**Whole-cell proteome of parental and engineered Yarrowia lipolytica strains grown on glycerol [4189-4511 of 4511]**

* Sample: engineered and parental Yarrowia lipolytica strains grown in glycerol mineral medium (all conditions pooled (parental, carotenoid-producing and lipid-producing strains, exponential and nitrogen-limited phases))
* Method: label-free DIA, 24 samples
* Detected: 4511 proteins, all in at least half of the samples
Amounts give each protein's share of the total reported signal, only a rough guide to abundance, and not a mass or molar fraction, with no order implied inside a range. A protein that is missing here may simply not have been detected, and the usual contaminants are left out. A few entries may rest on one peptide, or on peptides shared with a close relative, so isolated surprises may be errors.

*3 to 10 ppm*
gene,protein
AIM14,
ALG13,
ATG9,
B0I71DRAFT_11268,Ubiquitin carboxyl-terminal hydrolase
B0I71DRAFT_113225,Major facilitator superfamily domain-containing protein
B0I71DRAFT_118958,Ubiquitin-conjugating enzyme
B0I71DRAFT_121220,cAMP phosphodiesterases class-II-domain-containing protein
B0I71DRAFT_125601,RAM signaling pathway protein-domain-containing protein
B0I71DRAFT_126156,Rad50/SbcC-type AAA domain-containing protein
B0I71DRAFT_126200,C2H2-type domain-containing protein
B0I71DRAFT_126300,Lung seven transmembrane receptor-domain-containing protein
B0I71DRAFT_126304,acid phosphatase
B0I71DRAFT_126367,OPT oligopeptide transporter protein-domain-containing protein
B0I71DRAFT_126370,Uncharacterized protein
B0I71DRAFT_126516,Uncharacterized protein
B0I71DRAFT_126561,Major facilitator superfamily domain-containing protein
B0I71DRAFT_126563,Uncharacterized protein
B0I71DRAFT_126638,Uncharacterized protein
B0I71DRAFT_126758,Rgp1-domain-containing protein
B0I71DRAFT_126801,HbrB-like-domain-containing protein
B0I71DRAFT_126857,WD40-repeat-containing domain protein
B0I71DRAFT_127106,Nuclear pore RNA shuttling protein Mtr2
B0I71DRAFT_127129,BRCT domain-containing protein
B0I71DRAFT_127159,Stress-activated map kinase interacting protein 1-domain-containing protein
B0I71DRAFT_127391,Uncharacterized protein
B0I71DRAFT_127537,Uncharacterized protein
B0I71DRAFT_127672,Transmembrane proteins 14C-domain-containing protein
B0I71DRAFT_127697,Uncharacterized protein
B0I71DRAFT_127829,Uncharacterized protein
B0I71DRAFT_127861,Uncharacterized protein
B0I71DRAFT_127876,Uncharacterized protein
B0I71DRAFT_128036,Uncharacterized protein
B0I71DRAFT_128243,Cell division protein Cdc14
B0I71DRAFT_128417,Acyl-CoA N-acyltransferase
B0I71DRAFT_128433,ferric-chelate reductase (NADPH)
B0I71DRAFT_128839,Nuclear mRNA export factor
B0I71DRAFT_128840,Pentacotripeptide-repeat region of PRORP domain-containing protein
B0I71DRAFT_128881,Derlin
B0I71DRAFT_128942,Geranylgeranyl transferase type-2 subunit beta
B0I71DRAFT_128974,BZIP domain-containing protein
B0I71DRAFT_129246,Uncharacterized protein
B0I71DRAFT_129385,Acyl CoA binding protein-domain-containing protein
B0I71DRAFT_129456,HTH araC/xylS-type domain-containing protein
B0I71DRAFT_129557,Uncharacterized protein
B0I71DRAFT_129594,Chitin synthase regulatory factor 3
B0I71DRAFT_129601,SEC7 domain-containing protein
B0I71DRAFT_129667,Ubiquitin-2 like Rad60 SUMO-like-domain-containing protein
B0I71DRAFT_130061,HD/PDEase domain-containing protein
B0I71DRAFT_130193,HPP family-domain-containing protein
B0I71DRAFT_130244,DNA glycosylase
B0I71DRAFT_130263,Major facilitator superfamily domain-containing protein
B0I71DRAFT_130346,NAD-dependent epimerase/dehydratase domain-containing protein
B0I71DRAFT_130382,Uncharacterized protein
B0I71DRAFT_130489,Uncharacterized protein
B0I71DRAFT_130719,P-type phospholipid transporter
B0I71DRAFT_130802,DNA-(apurinic or apyrimidinic site) lyase
B0I71DRAFT_130811,ATP-dependent Clp protease proteolytic subunit
B0I71DRAFT_131085,Protein DSF2
B0I71DRAFT_131191,N-glycosylation protein-domain-containing protein
B0I71DRAFT_131321,Uncharacterized protein
B0I71DRAFT_131466,S-adenosyl-L-methionine-dependent methyltransferase
B0I71DRAFT_131522,Uncharacterized protein
B0I71DRAFT_131590,Signal peptidase complex subunit 1
B0I71DRAFT_131628,Uncharacterized protein
B0I71DRAFT_131848,Uncharacterized protein
B0I71DRAFT_132087,Serine/threonine-protein phosphatase
B0I71DRAFT_132104,Polynucleotide kinase 3 phosphatase-domain-containing protein
B0I71DRAFT_132167,Flavin reductase like domain-domain-containing protein
B0I71DRAFT_132238,Major facilitator superfamily domain-containing protein
B0I71DRAFT_132324,Aspartic peptidase domain-containing protein
B0I71DRAFT_132495,Dynactin subunit 5
B0I71DRAFT_132681,Uncharacterized protein
B0I71DRAFT_132682,Uncharacterized protein
B0I71DRAFT_132812,Pentatricopeptide repeat-containing protein
B0I71DRAFT_132837,Carboxylic ester hydrolase
B0I71DRAFT_132851,"5'-AMP-activated protein kinase beta subunit, interation domain-domain-containing protein"
B0I71DRAFT_132889,P-loop containing nucleoside triphosphate hydrolase protein
B0I71DRAFT_133090,Uncharacterized protein
B0I71DRAFT_133115,Kinesin-like protein
B0I71DRAFT_133215,Uncharacterized protein
B0I71DRAFT_133266,Uncharacterized protein
B0I71DRAFT_133364,"Alpha-1,3-glucosyltransferase"
B0I71DRAFT_133521,Manganese/iron superoxide dismutase
B0I71DRAFT_133645,Kinase-like domain-containing protein
B0I71DRAFT_133793,Uncharacterized protein
B0I71DRAFT_134205,Uncharacterized protein
B0I71DRAFT_134340,Beta-glucan synthesis-associated protein-domain-containing protein
B0I71DRAFT_134360,Nnf1-domain-containing protein
B0I71DRAFT_134447,Rhomboid-type serine protease
B0I71DRAFT_134533,Fungal-specific transcription factor domain-domain-containing protein
B0I71DRAFT_134715,Tyrosine-protein phosphatase CDC14
B0I71DRAFT_134855,"SCA7, zinc-binding domain-domain-containing protein"
B0I71DRAFT_135096,SacI homology domain-domain-containing protein
B0I71DRAFT_135134,Uncharacterized protein
B0I71DRAFT_135234,DNA 3'-5' helicase
B0I71DRAFT_135282,Uncharacterized protein
B0I71DRAFT_135460,Transmembrane amino acid transporter protein-domain-containing protein
B0I71DRAFT_135767,Kinase-like domain-containing protein
B0I71DRAFT_136048,Uncharacterized protein
B0I71DRAFT_136220,Superoxide dismutase
B0I71DRAFT_136309,Protein STE50
B0I71DRAFT_136556,RIC1-domain-containing protein
B0I71DRAFT_136596,Uncharacterized protein
B0I71DRAFT_136755,Ankyrin repeat-containing domain protein
B0I71DRAFT_137066,Histone acetyltransferase
B0I71DRAFT_137070,HIT-type domain-containing protein
B0I71DRAFT_13873,Zn(2)-C6 fungal-type domain-containing protein
B0I71DRAFT_140013,MYND-type domain-containing protein
B0I71DRAFT_140267,Zn(2)-C6 fungal-type domain-containing protein
B0I71DRAFT_15106,RING-type E3 ubiquitin transferase
B0I71DRAFT_159589,PhoG like DNA-binding family-domain-containing protein
B0I71DRAFT_162113,[histone H3]-trimethyl-L-lysine(9) demethylase
B0I71DRAFT_163969,Uncharacterized protein
B0I71DRAFT_166142,Rtf2 RING-finger-domain-containing protein
B0I71DRAFT_169158,Vesicle coat protein
B0I71DRAFT_171098,Major facilitator superfamily domain-containing protein
B0I71DRAFT_172942,ABC transporter domain-containing protein
B0I71DRAFT_176920,Major facilitator superfamily domain-containing protein
B0I71DRAFT_19937,Mannose-6-phosphate receptor binding domain-containing protein
B0I71DRAFT_19943,Fork head domain-domain-containing protein
B0I71DRAFT_24296,Uncharacterized protein
B0I71DRAFT_24893,Afadin and alpha-actinin-binding-domain-containing protein
B0I71DRAFT_28900,Cyclin-like protein
B0I71DRAFT_28960,Uncharacterized protein
B0I71DRAFT_32749,Transcription factor Vhr1-domain-containing protein
B0I71DRAFT_33306,SAGA-associated factor 11
B0I71DRAFT_33613,Uncharacterized protein
B0I71DRAFT_34960,Ankyrin repeat-containing domain protein
B0I71DRAFT_36154,DnaJ domain-containing protein
B0I71DRAFT_36913,Sister chromatid cohesion protein Dcc1
B0I71DRAFT_45160,Integral peroxisomal membrane peroxin-domain-containing protein
B0I71DRAFT_46818,Uncharacterized protein
B0I71DRAFT_5016,Uncharacterized protein
B0I71DRAFT_82045,tRNA wybutosine-synthesizing protein 3
B0I71DRAFT_96405,Beige protein homolog 1
B0I71DRAFT_98232,NmrA-like domain-containing protein
BST1B,
EAF6,
ERT1-1,
ESA1,
FIP1,
GPI11,
LIG4,
MDM12,
NDC80,
QRI7,
REX4,
RIM8,
SLD2,
SYM1,
TFB4,
TOF1,
YALI0E09284g,Mitochondrial glycine transporter
YALI0_A07249g,YALI0A07249p
YALI0_A14707g,Sister chromatid cohesion protein
YALI0_B05874g,YALI0B05874p
YALI0_B14443g,[histone H3]-trimethyl-L-lysine(4) demethylase
YALI0_C20251g,YALI0C20251p
YALI0_C23474g,YALI0C23474p
YALI0_D07546g,YALI0D07546p
YALI0_D10131g,YALI0D10131p
YALI0_D22330g,Origin recognition complex subunit 2
YALI0_E00330g,YALI0E00330p
YALI0_E29425g,YALI0E29425p
YALI0_E30833g,YALI0E30833p
YALI0_F11275g,YALI0F11275p
YALI0_F13629g,mitogen-activated protein kinase kinase kinase
YALI0_F27159g,non-specific serine/threonine protein kinase
YALI1_A19549g,Oxidoreductase-like domain-containing protein
YALI1_C11581g,Uncharacterized protein
YALI1_C31989g,Nucleoporin NUP49/NSP49
YALI1_D22759g,Uncharacterized protein
YALI1_D26559g,Uncharacterized protein
YALI1_D31482g,LicD/FKTN/FKRP nucleotidyltransferase domain-containing protein
YALI1_E06331g,Rdx family-domain-containing protein
YALI1_E20666g,Protein PBN1
YALI1_E24886g,Protein HIR
YALI1_E25812g,Histone-lysine N-methyltransferase SET9
YALI1_E35012g,Uncharacterized protein
YALI1_E41754g,Urea amidolyase

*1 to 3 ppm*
symbol,protein name
B0I71DRAFT_126167,3-hydroxyisobutyrate dehydrogenase
B0I71DRAFT_126509,Potassium channel domain-containing protein
B0I71DRAFT_126556,Cleavage and polyadenylation specificity factor subunit 5
B0I71DRAFT_126665,protein S-acyltransferase
B0I71DRAFT_12680,C2H2-type domain-containing protein
B0I71DRAFT_127271,intramembrane prenyl-peptidase Rce1
B0I71DRAFT_127625,Putative zinc-finger domain-containing protein
B0I71DRAFT_127786,Major facilitator superfamily domain-containing protein
B0I71DRAFT_127790,Thiamine pyrophosphokinase
B0I71DRAFT_127799,Uncharacterized protein
B0I71DRAFT_127897,Uncharacterized protein
B0I71DRAFT_128037,RING-type domain-containing protein
B0I71DRAFT_128168,GPI transamidase subunit PIG-U
B0I71DRAFT_128519,Mitochondrial carrier domain-containing protein
B0I71DRAFT_128535,Uncharacterized protein
B0I71DRAFT_128765,protein-tyrosine-phosphatase
B0I71DRAFT_128823,Major facilitator superfamily domain-containing protein
B0I71DRAFT_128858,Guanine nucleotide exchange factor
B0I71DRAFT_128883,Uncharacterized protein
B0I71DRAFT_129243,Membrane anchor Opy2 N-terminal domain-containing protein
B0I71DRAFT_129433,Uncharacterized protein
B0I71DRAFT_129633,Uncharacterized protein
B0I71DRAFT_129727,histidine kinase
B0I71DRAFT_129839,Zn(2)-C6 fungal-type domain-containing protein
B0I71DRAFT_129994,Rab-GTPase-TBC domain-domain-containing protein
B0I71DRAFT_130478,P-type Cu(+) transporter
B0I71DRAFT_130576,Golgi apparatus membrane protein TVP38
B0I71DRAFT_130703,arginyltransferase
B0I71DRAFT_130790,Uncharacterized protein
B0I71DRAFT_130869,Bromodomain associated domain-containing protein
B0I71DRAFT_131041,Major facilitator superfamily domain-containing protein
B0I71DRAFT_131047,Ell binding protein Ebp1 C-terminal domain-containing protein
B0I71DRAFT_131133,Vacuolar protein-sorting-associated protein 36
B0I71DRAFT_131383,Uncharacterized protein
B0I71DRAFT_131642,Zn(2)-C6 fungal-type domain-containing protein
B0I71DRAFT_131699,Uncharacterized protein
B0I71DRAFT_131799,Uncharacterized protein
B0I71DRAFT_131915,Quinon protein alcohol dehydrogenase-like superfamily
B0I71DRAFT_132165,Ribosomal protein S5 domain 2-type protein
B0I71DRAFT_132435,DUF3955 domain-containing protein
B0I71DRAFT_132556,Permease family-domain-containing protein
B0I71DRAFT_133268,"Succinate dehydrogenase assembly factor 4, mitochondrial"
B0I71DRAFT_133379,Alpha/Beta hydrolase protein
B0I71DRAFT_133698,Kinase-like domain-containing protein
B0I71DRAFT_133732,"Dfp1/Him1, central region-domain-containing protein"
B0I71DRAFT_133817,Inner centromere protein ARK-binding domain-containing protein
B0I71DRAFT_133826,Zn(2)-C6 fungal-type domain-containing protein
B0I71DRAFT_133874,Uncharacterized protein
B0I71DRAFT_134028,RRM domain-containing protein
B0I71DRAFT_134119,Pre-mRNA-splicing factor 18
B0I71DRAFT_134185,Serine-threonine protein kinase 19-domain-containing protein
B0I71DRAFT_134283,DUF1746 domain-containing protein
B0I71DRAFT_134412,Potassium transport protein
B0I71DRAFT_134645,U1-type domain-containing protein
B0I71DRAFT_134647,CwfJ C-terminus 1-domain-containing protein-like protein
B0I71DRAFT_134809,Uncharacterized protein
B0I71DRAFT_134907,DNA 3'-5' helicase
B0I71DRAFT_135168,HAD-like domain-containing protein
B0I71DRAFT_135237,GTPase-activating protein GYP7
B0I71DRAFT_135314,Uncharacterized protein
B0I71DRAFT_135505,Ubiquitin carboxyl-terminal hydrolase
B0I71DRAFT_135747,Anaphase-promoting complex subunit 5
B0I71DRAFT_135757,Serine/threonine-protein kinase
B0I71DRAFT_135903,Biogenesis of lysosome-related organelles complex 1 subunit KXD1
B0I71DRAFT_136094,Uncharacterized protein
B0I71DRAFT_136131,Uncharacterized protein
B0I71DRAFT_136219,SNF2 family N-terminal domain-domain-containing protein
B0I71DRAFT_136276,"ATPase, V0 complex, subunit E1/e2"
B0I71DRAFT_136492,ZZ-type domain-containing protein
B0I71DRAFT_136675,Major facilitator superfamily domain-containing protein
B0I71DRAFT_136811,Cytochrome b5-like heme/steroid binding domain-containing protein
B0I71DRAFT_137085,Uncharacterized protein
B0I71DRAFT_137117,Uncharacterized protein
B0I71DRAFT_139811,Nineteen complex-related protein 2-domain-containing protein
B0I71DRAFT_142023,Uncharacterized protein
B0I71DRAFT_143672,Uncharacterized protein
B0I71DRAFT_15575,RING-type domain-containing protein
B0I71DRAFT_155876,Oxo-4-hydroxy-4-carboxy-5-ureidoimidazoline decarboxylase
B0I71DRAFT_158284,Uncharacterized protein
B0I71DRAFT_158741,BHLH domain-containing protein
B0I71DRAFT_171541,DUF8032 domain-containing protein
B0I71DRAFT_172187,Uncharacterized protein
B0I71DRAFT_172225,ABC-2 type transporter-domain-containing protein
B0I71DRAFT_173923,Uncharacterized protein
B0I71DRAFT_20585,CNH domain-domain-containing protein
B0I71DRAFT_2595,nicotinamidase
B0I71DRAFT_47155,Ankyrin repeat-containing domain protein
B0I71DRAFT_5576,Uncharacterized protein
B0I71DRAFT_692,Histidine phosphatase superfamily
B0I71DRAFT_83611,Cell wall protein SED1
B0I71DRAFT_88687,Uncharacterized protein
B0I71DRAFT_90944,FHA domain-containing protein
B0I71DRAFT_94448,Ras guanine nucleotide exchange factor domain-containing protein
CHL1,
CRF1,
DAM1,
MCH1,
NCS6,
PEX20,Peroxisome biogenesis protein 20
SHO1,
SRB8,
TIM10,
YALI0E24651g,Pheromone-regulated membrane protein 10
YALI0_A07238g,YALI0A07238p
YALI0_A18249g,YALI0A18249p
YALI0_A20504g,YALI0A20504p
YALI0_C02387g,YALI0C02387p
YALI0_D04400g,YALI0D04400p
YALI0_D05041g,YALI0D05041p
YALI0_D07304g,YALI0D07304p
YALI0_F01188g,YALI0F01188p
YALI0_F12573g,YALI0F12573p
YALI1_A16988g,Mitochondrial carrier domain-containing protein
YALI1_A18915g,LIM zinc-binding domain-containing protein
YALI1_B21819g,ESCRT-II complex subunit-domain-containing protein
YALI1_D20651g,Deacetylase sirtuin-type domain-containing protein
YALI1_D26956g,HAD-like domain-containing protein
YALI1_E10161g,Autophagy-related protein 2
YALI1_E12295g,Protein CSF1
YALI1_F29253g,Uncharacterized protein

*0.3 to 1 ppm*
gene,protein name
B0I71DRAFT_126534,Uncharacterized protein
B0I71DRAFT_126571,Kinesin-like protein
B0I71DRAFT_127795,"Transcription initiation factor IID, 18kD subunit-domain-containing protein"
B0I71DRAFT_128430,Carboxypeptidase
B0I71DRAFT_128838,Smr domain-containing protein
B0I71DRAFT_130456,Mate-domain-containing protein
B0I71DRAFT_130959,Fungal-specific transcription factor domain-domain-containing protein
B0I71DRAFT_131135,SEC7 domain-containing protein
B0I71DRAFT_132323,Triose-phosphate transporter family-domain-containing protein
B0I71DRAFT_132539,Polyprenal reductase
B0I71DRAFT_133654,HAD-like domain-containing protein
B0I71DRAFT_135312,Uncharacterized protein
B0I71DRAFT_135432,Protein saf4
B0I71DRAFT_136362,Ribosomal protein S5 domain 2-type protein
B0I71DRAFT_136649,Uncharacterized protein
B0I71DRAFT_152514,diphosphoinositol-polyphosphate diphosphatase
B0I71DRAFT_98416,Pheromone-regulated membrane protein 10
SPC24,
USB1,
YALI0_A18722g,Vacuolar protein sorting-associated protein 28
YALI0_B09053g,Pre-mRNA-splicing factor ATP-dependent RNA helicase PRP16
YALI0_F21362g,YALI0F21362p
YALI1_F28550g,Uncharacterized protein